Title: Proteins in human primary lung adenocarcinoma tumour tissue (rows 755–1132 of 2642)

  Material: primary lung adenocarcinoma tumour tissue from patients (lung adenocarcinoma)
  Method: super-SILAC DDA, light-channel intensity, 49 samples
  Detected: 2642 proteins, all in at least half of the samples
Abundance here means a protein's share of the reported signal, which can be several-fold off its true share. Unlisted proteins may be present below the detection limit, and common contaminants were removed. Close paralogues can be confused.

rank	symbol	protein_id	protein	share (ppm)	seen_in
755	HNRNPA0	Q13151	Heterogeneous nuclear ribonucleoprotein A0	110	49/49
756	FBP1	P09467	Fructose-1,6-bisphosphatase 1	100	47/49
757	NAP1L4	Q99733	Nucleosome assembly protein 1-like 4	100	49/49
758	CYB5R1	Q9UHQ9	NADH-cytochrome b5 reductase 1	100	49/49
759	IFI30	P13284	Gamma-interferon-inducible lysosomal thiol reductase	100	47/49
760	EIF3C/EIF3CL	Q99613	Eukaryotic translation initiation factor 3 subunit C	100	49/49
761	PDHB	P11177	Pyruvate dehydrogenase E1 component subunit beta, mitochondrial	100	49/49
762	RANGAP1	P46060	Ran GTPase-activating protein 1	100	49/49
763	FBL	P22087	rRNA 2'-O-methyltransferase fibrillarin	100	49/49
764	SLC3A2	P08195	Amino acid transporter heavy chain SLC3A2	100	49/49
765	PSMD14	O00487	26S proteasome non-ATPase regulatory subunit 14	100	49/49
766	COL18A1	P39060	Collagen alpha-1(XVIII) chain	100	49/49
767	PSMC4	P43686	26S proteasome regulatory subunit 6B	100	49/49
768	PYCR1	P32322	Pyrroline-5-carboxylate reductase 1, mitochondrial	100	49/49
769	CYCS	P99999	Cytochrome c	100	49/49
770	TMOD3	Q9NYL9	Tropomodulin-3	100	49/49
771	EIF4A3	P38919	Eukaryotic initiation factor 4A-III	100	49/49
772	SDHB	P21912	Succinate dehydrogenase [ubiquinone] iron-sulfur subunit, mitochondrial	100	49/49
773	SLC25A11	Q02978	Mitochondrial 2-oxoglutarate/malate carrier protein	99	49/49
774	ALDH7A1	P49419	Alpha-aminoadipic semialdehyde dehydrogenase	99	49/49
775	EIF4H	Q15056	Eukaryotic translation initiation factor 4H	99	49/49
776	EIF3G	O75821	Eukaryotic translation initiation factor 3 subunit G	99	49/49
777	EIF3E	P60228	Eukaryotic translation initiation factor 3 subunit E	99	49/49
778	NNMT	P40261	Nicotinamide N-methyltransferase	98	48/49
779	U2AF1	Q01081	Splicing factor U2AF 35 kDa subunit	98	49/49
780	PSMC1	P62191	26S proteasome regulatory subunit 4	97	49/49
781	SCCPDH	Q8NBX0	Saccharopine dehydrogenase-like oxidoreductase	97	49/49
782	MARS1	P56192	Methionine--tRNA ligase, cytoplasmic	97	49/49
783	CCAR2	Q8N163	Cell cycle and apoptosis regulator protein 2	97	49/49
784	NARS1	O43776	Asparagine--tRNA ligase, cytoplasmic	97	49/49
785	DNM2	P50570	Dynamin-2	96	49/49
786	STT3A	P46977	Dolichyl-diphosphooligosaccharide--protein glycosyltransferase subunit STT3A	96	49/49
787	SUPT16H	Q9Y5B9	FACT complex subunit SPT16	96	49/49
788	FERMT3	Q86UX7	Fermitin family homolog 3	96	47/49
789	PSMA3	P25788	Proteasome subunit alpha type-3	95	49/49
790	PGLS	O95336	6-phosphogluconolactonase	95	49/49
791	AK1	P00568	Adenylate kinase isoenzyme 1	95	49/49
792	CAD	P27708	Multifunctional protein CAD	94	49/49
793	ADH1B	P00325	All-trans-retinol dehydrogenase [NAD(+)] ADH1B	94	27/49
794	TOR1AIP1	Q5JTV8	Torsin-1A-interacting protein 1	94	49/49
795	CAPRIN1	Q14444	Caprin-1	94	49/49
796	RPL36	Q9Y3U8	Large ribosomal subunit protein eL36	93	49/49
797	QARS1	P47897	Glutamine--tRNA ligase	93	49/49
798	ADH5	P11766	Alcohol dehydrogenase class-3	93	49/49
799	TPR	P12270	Nucleoprotein TPR	92	49/49
800	ST13/ST13P5/ST13P4	P50502	Hsc70-interacting protein	92	49/49
801	PPA1	Q15181	Inorganic pyrophosphatase	91	49/49
802	TICAM2/TMED7	Q86XR7	TIR domain-containing adapter molecule 2	90	49/49
803	CPNE1	Q99829	Copine-1	90	49/49
804	AP2A2	O94973	AP-2 complex subunit alpha-2	89	49/49
805	ADAR	P55265	Double-stranded RNA-specific adenosine deaminase	89	49/49
806	IPO5	O00410	Importin-5	89	49/49
807	PPP1CB	P62140	Serine/threonine-protein phosphatase PP1-beta catalytic subunit	89	49/49
808	NACA	E9PAV3	Nascent polypeptide-associated complex subunit alpha, muscle-specific form	89	49/49
809	COX7A2	P14406	Cytochrome c oxidase subunit 7A2, mitochondrial	89	47/49
810	CMPK1	P30085	UMP-CMP kinase	89	49/49
811	OLA1	Q9NTK5	Obg-like ATPase 1	88	49/49
812	CNPY2	Q9Y2B0	Protein canopy homolog 2	88	49/49
813	ACO1	P21399	Cytoplasmic aconitate hydratase	88	49/49
814	AOC3	Q16853	Amine oxidase [copper-containing] 3	88	37/49
815	BLVRB	P30043	Flavin reductase (NADPH)	88	49/49
816	TARS1	P26639	Threonine--tRNA ligase 1, cytoplasmic	88	49/49
817	VAMP3	Q15836	Vesicle-associated membrane protein 3	87	49/49
818	REEP5	Q00765	Receptor expression-enhancing protein 5	87	49/49
819	TMT1A	Q9H8H3	Thiol S-methyltransferase TMT1A	87	49/49
820	HACD3	Q9P035	Very-long-chain (3R)-3-hydroxyacyl-CoA dehydratase 3	87	49/49
821	HSD17B12	Q53GQ0	Very-long-chain 3-oxoacyl-CoA reductase	86	49/49
822	CYB5A	P00167	Cytochrome b5	86	44/49
823	TOMM70	O94826	Mitochondrial import receptor subunit TOM70	85	49/49
824	RPL36A	P83881	Large ribosomal subunit protein eL42	85	48/49
825	SRP14	P37108	Signal recognition particle 14 kDa protein	85	49/49
826	ANP32E	Q9BTT0	Acidic leucine-rich nuclear phosphoprotein 32 family member E	85	49/49
827	NSUN2	Q08J23	RNA cytosine C(5)-methyltransferase NSUN2	85	49/49
828	SF3A1	Q15459	Splicing factor 3A subunit 1	85	49/49
829	GTF2I	P78347	General transcription factor II-I	85	49/49
830	CAV1	Q03135	Caveolin-1	85	49/49
831	TST	Q16762	Thiosulfate sulfurtransferase	84	49/49
832	HDGF	P51858	Hepatoma-derived growth factor	84	49/49
833	NOP56	O00567	Nucleolar protein 56	84	49/49
834	THRAP3	Q9Y2W1	Thyroid hormone receptor-associated protein 3	84	49/49
835	HMGN2	P05204	Non-histone chromosomal protein HMG-17	84	46/49
836	SCFD1	Q8WVM8	Sec1 family domain-containing protein 1	84	49/49
837	RTRAF	Q9Y224	RNA transcription, translation and transport factor protein	83	49/49
838	EIF1	P41567	Eukaryotic translation initiation factor 1	83	48/49
839	CLTA	P09496	Clathrin light chain A	83	49/49
840	ABCE1	P61221	ATP-binding cassette sub-family E member 1	83	49/49
841	FBLN5	Q9UBX5	Fibulin-5	82	39/49
842	SRP72	O76094	Signal recognition particle subunit SRP72	82	49/49
843	ERGIC1	Q969X5	Endoplasmic reticulum-Golgi intermediate compartment protein 1	82	49/49
844	HIBADH	P31937	3-hydroxyisobutyrate dehydrogenase, mitochondrial	82	49/49
845	RPL31	P62899	Large ribosomal subunit protein eL31	81	48/49
846	SRSF6	Q13247	Serine/arginine-rich splicing factor 6	81	49/49
847	DNAJB11	Q9UBS4	DnaJ homolog subfamily B member 11	81	49/49
848	HNRNPUL1	Q9BUJ2	Heterogeneous nuclear ribonucleoprotein U-like protein 1	80	49/49
849	ARHGDIB	P52566	Rho GDP-dissociation inhibitor 2	80	49/49
850	RAB10	P61026	Ras-related protein Rab-10	80	49/49
851	PRMT1	Q99873	Protein arginine N-methyltransferase 1	80	49/49
852	SLC25A13	Q9UJS0	Electrogenic aspartate/glutamate antiporter SLC25A13, mitochondrial	80	49/49
853	RPS29	P62273	Small ribosomal subunit protein uS14	80	49/49
854	PSMD6	Q15008	26S proteasome non-ATPase regulatory subunit 6	80	49/49
855	FARSB	Q9NSD9	Phenylalanine--tRNA ligase beta subunit	80	49/49
856	RBM14	Q96PK6	RNA-binding protein 14	79	49/49
857	ACSL5	Q9ULC5	Long-chain-fatty-acid--CoA ligase 5	79	32/49
858	SNRPA	P09012	U1 small nuclear ribonucleoprotein A	79	49/49
859	PSMB3	P49720	Proteasome subunit beta type-3	78	49/49
860	PAK2	Q13177	Serine/threonine-protein kinase PAK 2	78	49/49
861	CYRIB	Q9NUQ9	CYFIP-related Rac1 interactor B	78	49/49
862	SF1	Q15637	Splicing factor 1	78	49/49
863	NOP58	Q9Y2X3	Nucleolar protein 58	78	49/49
864	KCTD12	Q96CX2	BTB/POZ domain-containing protein KCTD12	77	49/49
865	AP1B1	Q10567	AP-1 complex subunit beta-1	77	49/49
866	PCNA	P12004	Proliferating cell nuclear antigen	77	49/49
867	DAZAP1	Q96EP5	DAZ-associated protein 1	77	49/49
868	ACSL3	O95573	Fatty acid CoA ligase Acsl3	77	49/49
869	SLC25A1	P53007	Tricarboxylate transport protein, mitochondrial	77	49/49
870	FERMT2	Q96AC1	Fermitin family homolog 2	77	49/49
871	IFI16	Q16666	Gamma-interferon-inducible protein 16	77	49/49
872	EIF3D	O15371	Eukaryotic translation initiation factor 3 subunit D	76	49/49
873	EIF2S2	P20042	Eukaryotic translation initiation factor 2 subunit 2	76	49/49
874	ATP5MG	O75964	ATP synthase F(0) complex subunit g, mitochondrial	76	49/49
875	SUMO2	P61956	Small ubiquitin-related modifier 2	76	49/49
876	NOMO2/NOMO3	Q5JPE7	BOS complex subunit NOMO2	75	49/49
877	SCP2	P22307	Sterol carrier protein 2	75	49/49
878	TMED2	Q15363	Transmembrane emp24 domain-containing protein 2	75	49/49
879	TMEM165	Q9HC07	Putative divalent cation/proton antiporter TMEM165	75	49/49
880	CD74	P04233	HLA class II histocompatibility antigen gamma chain	75	43/49
881	PPP2CA	P67775	Serine/threonine-protein phosphatase 2A catalytic subunit alpha isoform	74	49/49
882	IGHA2	A0A0G2JMB2	Immunoglobulin heavy constant alpha 2 (A2m marker)	74	43/49
883	GSPT1	P15170	Eukaryotic peptide chain release factor GTP-binding subunit ERF3A	74	49/49
884	PRKAR2A	P13861	cAMP-dependent protein kinase type II-alpha regulatory subunit	74	49/49
885	EIF3L	Q9Y262	Eukaryotic translation initiation factor 3 subunit L	74	49/49
886	COX5B	P10606	Cytochrome c oxidase subunit 5B, mitochondrial	73	49/49
887	RPL35A	P18077	Large ribosomal subunit protein eL33	73	47/49
888	PAICS	P22234	Bifunctional phosphoribosylaminoimidazole carboxylase/phosphoribosylaminoimidazole succinocarboxamide synthetase	73	49/49
889	ALDH1A1	P00352	Aldehyde dehydrogenase 1A1	73	49/49
890	SORD	Q00796	Sorbitol dehydrogenase	73	49/49
891	ATP5ME	P56385	ATP synthase F(0) complex subunit e, mitochondrial	73	49/49
892	NDUFA8	P51970	NADH dehydrogenase [ubiquinone] 1 alpha subcomplex subunit 8	73	49/49
893	PICALM	Q13492	Phosphatidylinositol-binding clathrin assembly protein	72	49/49
894	IMPDH2	P12268	Inosine-5'-monophosphate dehydrogenase 2	72	49/49
895	PDLIM7	Q9NR12	PDZ and LIM domain protein 7	72	48/49
896	RCC2	Q9P258	Protein RCC2	72	49/49
897	MFAP2	P55001	Microfibrillar-associated protein 2	72	43/49
898	GNAS	Q5JWF2	Guanine nucleotide-binding protein G(s) subunit alpha isoforms XLas	72	49/49
899	PYGL	P06737	Glycogen phosphorylase, liver form	72	49/49
900	PML	P29590	Protein PML	72	46/49
901	DCTN2	Q13561	Dynactin subunit 2	71	49/49
902	ETFB	P38117	Electron transfer flavoprotein subunit beta	71	49/49
903	CHCHD2/CHCHD2P9	Q9Y6H1	Coiled-coil-helix-coiled-coil-helix domain-containing protein 2	71	49/49
904	CNN1	P51911	Calponin-1	71	46/49
905	NDUFS3	O75489	NADH dehydrogenase [ubiquinone] iron-sulfur protein 3, mitochondrial	70	49/49
906	FKBP4	Q02790	Peptidyl-prolyl cis-trans isomerase FKBP4	70	49/49
907	HMGN1	P05114	Non-histone chromosomal protein HMG-14	70	49/49
908	BSG	P35613	Basigin	70	49/49
909	TMEM205	Q6UW68	Transmembrane protein 205	70	48/49
910	DSG2	Q14126	Desmoglein-2	70	49/49
911	RBM39	Q14498	RNA-binding protein 39	70	49/49
912	ARF4	P18085	ADP-ribosylation factor 4	70	49/49
913	SNRNP70	P08621	U1 small nuclear ribonucleoprotein 70 kDa	69	49/49
914	COL8A1	P27658	Collagen alpha-1(VIII) chain	69	35/49
915	SFXN3	Q9BWM7	Sideroflexin-3	69	49/49
916	ITIH2	P19823	Inter-alpha-trypsin inhibitor heavy chain H2	69	49/49
917	SCAMP3	O14828	Secretory carrier-associated membrane protein 3	69	49/49
918	GRHPR	Q9UBQ7	Glyoxylate reductase/hydroxypyruvate reductase	68	49/49
919	ANP32B	Q92688	Acidic leucine-rich nuclear phosphoprotein 32 family member B	68	49/49
920	USP14	P54578	Ubiquitin carboxyl-terminal hydrolase 14	68	49/49
921	CDH1	P12830	Cadherin-1	67	48/49
922	ESD	P10768	S-formylglutathione hydrolase	67	49/49
923	BUB3	O43684	Mitotic checkpoint protein BUB3	67	49/49
924	DYNC1LI2	O43237	Cytoplasmic dynein 1 light intermediate chain 2	67	49/49
925	EML4	Q9HC35	Echinoderm microtubule-associated protein-like 4	67	49/49
926	DCTN1	Q14203	Dynactin subunit 1	67	49/49
927	ARPC5L	Q9BPX5	Actin-related protein 2/3 complex subunit 5-like protein	66	49/49
928	GLG1	Q92896	Golgi apparatus protein 1	66	49/49
929	GMFB	P60983	Glia maturation factor beta	66	49/49
930	PPA2	Q9H2U2	Inorganic pyrophosphatase 2, mitochondrial	66	49/49
931	FAM120A	Q9NZB2	Constitutive coactivator of PPAR-gamma-like protein 1	66	49/49
932	TRA2B	P62995	Transformer-2 protein homolog beta	66	48/49
933	TPD52L2	O43399	Tumor protein D54	66	49/49
934	SERPINA3	P01011	Alpha-1-antichymotrypsin	66	48/49
935	HEXB	P07686	Beta-hexosaminidase subunit beta	65	46/49
936	DKC1	O60832	H/ACA ribonucleoprotein complex subunit DKC1	65	49/49
937	P4HA1	P13674	Prolyl 4-hydroxylase subunit alpha-1	65	49/49
938	SEC61A1	P61619	Protein transport protein Sec61 subunit alpha isoform 1	65	49/49
939	ACADM	P11310	Medium-chain specific acyl-CoA dehydrogenase, mitochondrial	65	49/49
940	DBN1	Q16643	Drebrin	65	49/49
941	CP	P00450	Ceruloplasmin	64	43/49
942	LAMB2	P55268	Laminin subunit beta-2	64	38/49
943	CLCC1	Q96S66	Chloride channel CLIC-like protein 1	64	30/49
944	MUC1	P15941	Mucin-1	64	43/49
945	ERLIN2	O94905	Erlin-2	64	49/49
946	LAMA5	O15230	Laminin subunit alpha-5	64	47/49
947	GNG12	Q9UBI6	Guanine nucleotide-binding protein G(I)/G(S)/G(O) subunit gamma-12	63	49/49
948	LTBP2	Q14767	Latent-transforming growth factor beta-binding protein 2	63	46/49
949	MAPK1	P28482	Mitogen-activated protein kinase 1	63	49/49
950	SNRPG/SNRPGP15	P62308	Small nuclear ribonucleoprotein G	63	46/49
951	FLII	Q13045	Protein flightless-1 homolog	63	49/49
952	PSMD5	Q16401	26S proteasome non-ATPase regulatory subunit 5	63	49/49
953	THY1	P04216	Thy-1 membrane glycoprotein	63	47/49
954	EIF5B	O60841	Eukaryotic translation initiation factor 5B	62	49/49
955	PCMT1	P22061	Protein-L-isoaspartate(D-aspartate) O-methyltransferase	62	49/49
956	VAMP8	Q9BV40	Vesicle-associated membrane protein 8	62	47/49
957	S100A13	Q99584	Protein S100-A13	62	47/49
958	EMD	P50402	Emerin	62	49/49
959	CHCHD3	Q9NX63	MICOS complex subunit MIC19	62	49/49
960	HM13	Q8TCT9	Signal peptide peptidase	62	49/49
961	TRIM25	Q14258	E3 ubiquitin/ISG15 ligase TRIM25	62	49/49
962	CYFIP1	Q7L576	Cytoplasmic FMR1-interacting protein 1	62	49/49
963	PSMD13	Q9UNM6	26S proteasome non-ATPase regulatory subunit 13	61	49/49
964	APOE	P02649	Apolipoprotein E	61	46/49
965	MLEC	Q14165	Malectin	61	49/49
966	PSMB8	P28062	Proteasome subunit beta type-8	61	47/49
967	TMX1	Q9H3N1	Thioredoxin-related transmembrane protein 1	61	48/49
968	F11R	Q9Y624	Junctional adhesion molecule A	61	48/49
969	EIF3H	O15372	Eukaryotic translation initiation factor 3 subunit H	60	49/49
970	NDUFA5	Q16718	NADH dehydrogenase [ubiquinone] 1 alpha subcomplex subunit 5	60	49/49
971	H1-10	Q92522	Histone H1.10	60	45/49
972	DNAJA1	P31689	DnaJ homolog subfamily A member 1	60	49/49
973	ACOT9	Q9Y305	Acyl-coenzyme A thioesterase 9, mitochondrial	60	48/49
974	ALDH9A1	P49189	4-trimethylaminobutyraldehyde dehydrogenase	60	49/49
975	SSR1	P43307	Translocon-associated protein subunit alpha	60	48/49
976	S100A8	P05109	Protein S100-A8	60	32/49
977	LPCAT1	Q8NF37	Lysophosphatidylcholine acyltransferase 1	60	49/49
978	OTUB1	Q96FW1	Ubiquitin thioesterase OTUB1	59	49/49
979	NQO1	P15559	NAD(P)H dehydrogenase [quinone] 1	59	49/49
980	RO60	P10155	RNA-binding protein RO60	59	49/49
981	ITGAV	P06756	Integrin alpha-V	59	49/49
982	TXNDC17	Q9BRA2	Thioredoxin domain-containing protein 17	58	49/49
983	NAXE	Q8NCW5	NAD(P)H-hydrate epimerase	58	49/49
984	EMSY	Q7Z589	BRCA2-interacting transcriptional repressor EMSY	58	48/49
985	ABCF1	Q8NE71	ATP-binding cassette sub-family F member 1	58	49/49
986	SNX2	O60749	Sorting nexin-2	58	49/49
987	MYO1B	O43795	Unconventional myosin-Ib	58	49/49
988	NAPA	P54920	Alpha-soluble NSF attachment protein	58	49/49
989	GMPS	P49915	GMP synthase [glutamine-hydrolyzing]	57	49/49
990	ARHGDIA	P52565	Rho GDP-dissociation inhibitor 1	57	49/49
991	RPS26/RPS26P11	P62854	Small ribosomal subunit protein eS26	57	48/49
992	OCIAD2	Q56VL3	OCIA domain-containing protein 2	57	49/49
993	FAF2	Q96CS3	FAS-associated factor 2	57	49/49
994	EIF4B	P23588	Eukaryotic translation initiation factor 4B	56	49/49
995	ACIN1	Q9UKV3	Apoptotic chromatin condensation inducer in the nucleus	56	49/49
996	UBAP2L	Q14157	Ubiquitin-associated protein 2-like	56	49/49
997	TFRC	P02786	Transferrin receptor protein 1	56	49/49
998	CSNK2A1	P68400	Casein kinase II subunit alpha	56	49/49
999	PRKAR1A	P10644	cAMP-dependent protein kinase type I-alpha regulatory subunit	56	47/49
1000	SERPINB9	P50453	Serpin B9	56	49/49
1001	OAT	P04181	Ornithine aminotransferase, mitochondrial	56	49/49
1002	ALDH6A1	Q02252	Methylmalonate-semialdehyde/malonate-semialdehyde dehydrogenase [acylating], mitochondrial	56	35/49
1003	IPO7	O95373	Importin-7	56	49/49
1004	AIMP2	Q13155	Aminoacyl tRNA synthase complex-interacting multifunctional protein 2	55	49/49
1005	EPPK1	P58107	Epiplakin	55	40/49
1006	NDUFA9	Q16795	NADH dehydrogenase [ubiquinone] 1 alpha subcomplex subunit 9, mitochondrial	55	49/49
1007	SERPINF1	P36955	Pigment epithelium-derived factor	55	47/49
1008	PURA	Q00577	Transcriptional activator protein Pur-alpha	55	48/49
1009	ELANE	P08246	Neutrophil elastase	55	41/49
1010	DNAJA2	O60884	DnaJ homolog subfamily A member 2	55	49/49
1011	SNRPD1	P62314	Small nuclear ribonucleoprotein Sm D1	55	49/49
1012	SARS1	P49591	Serine--tRNA ligase, cytoplasmic	55	49/49
1013	NDUFB9	Q9Y6M9	NADH dehydrogenase [ubiquinone] 1 beta subcomplex subunit 9	55	48/49
1014	UQCRFS1/UQCRFS1P1	P47985	Cytochrome b-c1 complex subunit Rieske, mitochondrial	55	44/49
1015	SF3A3	Q12874	Splicing factor 3A subunit 3	54	48/49
1016	PGRMC1	O00264	Membrane-associated progesterone receptor component 1	54	48/49
1017	SRRM2	Q9UQ35	Serine/arginine repetitive matrix protein 2	54	49/49
1018	ATAD3A	Q9NVI7	ATPase family AAA domain-containing protein 3A	54	49/49
1019	MGST1	P10620	Microsomal glutathione S-transferase 1	54	49/49
1020	PSMB6	P28072	Proteasome subunit beta type-6	54	49/49
1021	DHRS7	Q9Y394	Dehydrogenase/reductase SDR family member 7	54	49/49
1022	AHCY	P23526	Adenosylhomocysteinase	53	49/49
1023	STRAP	Q9Y3F4	Serine-threonine kinase receptor-associated protein	53	49/49
1024	RAD23B	P54727	UV excision repair protein RAD23 homolog B	53	49/49
1025	ALDH3A2	P51648	Aldehyde dehydrogenase family 3 member A2	53	49/49
1026	NUDT21	O43809	Cleavage and polyadenylation specificity factor subunit 5	53	49/49
1027	STT3B	Q8TCJ2	Dolichyl-diphosphooligosaccharide--protein glycosyltransferase subunit STT3B	53	49/49
1028	LAMP1	P11279	Lysosome-associated membrane glycoprotein 1	53	48/49
1029	BZW1	Q7L1Q6	eIF5-mimic protein 2	53	49/49
1030	HSPH1	Q92598	Heat shock protein 105 kDa	53	49/49
1031	PAPSS2	O95340	Bifunctional 3'-phosphoadenosine 5'-phosphosulfate synthase 2	53	49/49
1032	TOP1	P11387	DNA topoisomerase 1	52	47/49
1033	CBR1	P16152	Carbonyl reductase [NADPH] 1	52	49/49
1034	AHCYL1	O43865	S-adenosylhomocysteine hydrolase-like protein 1	52	48/49
1035	TMED4	Q7Z7H5	Transmembrane emp24 domain-containing protein 4	52	49/49
1036	HUWE1	Q7Z6Z7	E3 ubiquitin-protein ligase HUWE1	51	49/49
1037	RBBP7	Q16576	Histone-binding protein RBBP7	51	49/49
1038	EWSR1	Q01844	RNA-binding protein EWS	51	47/49
1039	ACSL1	P33121	Long-chain-fatty-acid--CoA ligase 1	51	48/49
1040	EIF5	P55010	Eukaryotic translation initiation factor 5	51	49/49
1041	COX6B1	P14854	Cytochrome c oxidase subunit 6B1	51	49/49
1042	DNPEP	Q9ULA0	Aspartyl aminopeptidase	51	49/49
1043	APOH	P02749	Beta-2-glycoprotein 1	51	45/49
1044	ITGB2	P05107	Integrin beta-2	51	45/49
1045	SRP68	Q9UHB9	Signal recognition particle subunit SRP68	51	49/49
1046	DNM1L	O00429	Dynamin-1-like protein	51	49/49
1047	RTN3	O95197	Reticulon-3	50	49/49
1048	ACBD3	Q9H3P7	Golgi resident protein GCP60	50	49/49
1049	FUBP3	Q96I24	Far upstream element-binding protein 3	50	49/49
1050	CPS1	P31327	Carbamoyl-phosphate synthase [ammonia], mitochondrial	50	49/49
1051	RALA	P11233	Ras-related protein Ral-A	50	49/49
1052	RAC2	P15153	Ras-related C3 botulinum toxin substrate 2	50	44/49
1053	PGRMC2	O15173	Membrane-associated progesterone receptor component 2	50	48/49
1054	C4BPA	P04003	C4b-binding protein alpha chain	50	46/49
1055	CAT	P04040	Catalase	50	46/49
1056	SERPINB6	P35237	Serpin B6	50	48/49
1057	TES	Q9UGI8	Testin	49	48/49
1058	IGHV3OR16-9	A0A0B4J2B5	Immunoglobulin heavy variable 3/OR16-9 (non-functional)	49	35/49
1059	PTGES2	Q9H7Z7	Prostaglandin E synthase 2	49	49/49
1060	ETF1	P62495	Eukaryotic peptide chain release factor subunit 1	49	49/49
1061	CHMP4B	Q9H444	Charged multivesicular body protein 4b	49	49/49
1062	PIGR	P01833	Polymeric immunoglobulin receptor	49	28/49
1063	EHD4	Q9H223	EH domain-containing protein 4	49	48/49
1064	LETM1	O95202	Mitochondrial proton/calcium exchanger protein	49	49/49
1065	SSRP1	Q08945	FACT complex subunit SSRP1	49	49/49
1066	CBX3	Q13185	Chromobox protein homolog 3	49	49/49
1067	RPL35	P42766	Large ribosomal subunit protein uL29	48	44/49
1068	C9	P02748	Complement component C9	48	45/49
1069	SNRPC	P09234	U1 small nuclear ribonucleoprotein C	48	49/49
1070	TOMM40	O96008	Mitochondrial import receptor subunit TOM40 homolog	48	49/49
1071	TXN	P10599	Thioredoxin	48	49/49
1072	IGHV3-72	A0A0B4J1Y9	Immunoglobulin heavy variable 3-72	48	48/49
1073	PHGDH	O43175	D-3-phosphoglycerate dehydrogenase	48	49/49
1074	NMES1	Q9C002	Normal mucosa of esophagus-specific gene 1 protein	47	49/49
1075	NID2	Q14112	Nidogen-2	47	48/49
1076	MAOA	P21397	Amine oxidase [flavin-containing] A	47	40/49
1077	UQCRB	P14927	Cytochrome b-c1 complex subunit 7	47	45/49
1078	EIF3M	Q7L2H7	Eukaryotic translation initiation factor 3 subunit M	47	49/49
1079	PAFAH1B1	P43034	Platelet-activating factor acetylhydrolase IB subunit beta	47	49/49
1080	ISOC2	Q96AB3	Isochorismatase domain-containing protein 2	47	49/49
1081	TOMM22	Q9NS69	Mitochondrial import receptor subunit TOM22 homolog	47	49/49
1082	DIAPH1	O60610	Protein diaphanous homolog 1	47	48/49
1083	MCTS1/MCTS2	Q9ULC4	Malignant T-cell-amplified sequence 1	47	49/49
1084	FKBP1A	P62942	Peptidyl-prolyl cis-trans isomerase FKBP1A	46	49/49
1085	FMC1/LUC7L2	Q96HJ9	Protein FMC1 homolog	46	49/49
1086	NDUFB10	O96000	NADH dehydrogenase [ubiquinone] 1 beta subcomplex subunit 10	46	49/49
1087	SDCBP	O00560	Syntenin-1	46	49/49
1088	LAMTOR3	Q9UHA4	Ragulator complex protein LAMTOR3	46	44/49
1089	RPL37A	P61513	Large ribosomal subunit protein eL43	46	48/49
1090	EEF1A2	Q05639	Elongation factor 1-alpha 2	46	49/49
1091	LAMTOR1	Q6IAA8	Ragulator complex protein LAMTOR1	45	47/49
1092	STXBP2	Q15833	Syntaxin-binding protein 2	45	49/49
1093	NMT1	P30419	Glycylpeptide N-tetradecanoyltransferase 1	45	49/49
1094	FDPS	P14324	Farnesyl pyrophosphate synthase	44	49/49
1095	RPA1	P27694	Replication protein A 70 kDa DNA-binding subunit	44	49/49
1096	SPCS2	Q15005	Signal peptidase complex subunit 2	44	45/49
1097	SEC24D	O94855	Protein transport protein Sec24D	44	49/49
1098	CRIP1	P50238	Cysteine-rich protein 1	44	32/49
1099	ATP6V1G1	O75348	V-type proton ATPase subunit G 1	44	49/49
1100	ICAM1	P05362	Intercellular adhesion molecule 1	44	46/49
1101	SAR1A	Q9NR31	Small COPII coat GTPase SAR1A	44	49/49
1102	MRPL12	P52815	Large ribosomal subunit protein bL12m	44	49/49
1103	FIS1	Q9Y3D6	Mitochondrial fission 1 protein	43	49/49
1104	SRPRB	Q9Y5M8	Signal recognition particle receptor subunit beta	43	48/49
1105	PLOD3	O60568	Multifunctional procollagen lysine hydroxylase and glycosyltransferase LH3	43	49/49
1106	TNS1	Q9HBL0	Tensin-1	43	45/49
1107	SFTPB	P07988	Pulmonary surfactant-associated protein B	43	34/49
1108	SEC23IP	Q9Y6Y8	SEC23-interacting protein	43	49/49
1109	SKP1	P63208	S-phase kinase-associated protein 1	43	49/49
1110	SAFB	Q15424	Scaffold attachment factor B1	43	49/49
1111	ACAA1	P09110	3-ketoacyl-CoA thiolase, peroxisomal	43	49/49
1112	PSMD7	P51665	26S proteasome non-ATPase regulatory subunit 7	43	49/49
1113	CTSC	P53634	Dipeptidyl peptidase 1	43	49/49
1114	MX1	P20591	Interferon-induced GTP-binding protein Mx1	43	47/49
1115	PSMD10	O75832	26S proteasome non-ATPase regulatory subunit 10	43	48/49
1116	LIMA1	Q9UHB6	LIM domain and actin-binding protein 1	42	48/49
1117	PPP2R2A	P63151	Serine/threonine-protein phosphatase 2A 55 kDa regulatory subunit B alpha isoform	42	48/49
1118	TBL2	Q9Y4P3	Transducin beta-like protein 2	42	49/49
1119	CORO7	P57737	Coronin-7	42	49/49
1120	HCFC1	P51610	Host cell factor 1	42	49/49
1121	TM9SF2	Q99805	Transmembrane 9 superfamily member 2	42	46/49
1122	GSTO1	P78417	Glutathione S-transferase omega-1	42	49/49
1123	AZU1	P20160	Azurocidin	42	26/49
1124	HDAC2	Q92769	Histone deacetylase 2	42	49/49
1125	PRPS1	P60891	Ribose-phosphate pyrophosphokinase 1	42	49/49
1126	LTBP1	Q14766	Latent-transforming growth factor beta-binding protein 1	42	43/49
1127	PACSIN2	Q9UNF0	Protein kinase C and casein kinase substrate in neurons protein 2	42	48/49
1128	CSNK2B	P67870	Casein kinase II subunit beta	42	49/49
1129	MZB1	Q8WU39	Marginal zone B- and B1-cell-specific protein	42	30/49
1130	CISD1	Q9NZ45	CDGSH iron-sulfur domain-containing protein 1	41	49/49
1131	LRRC47	Q8N1G4	Leucine-rich repeat-containing protein 47	41	49/49
1132	DEK	P35659	Protein DEK	41	49/49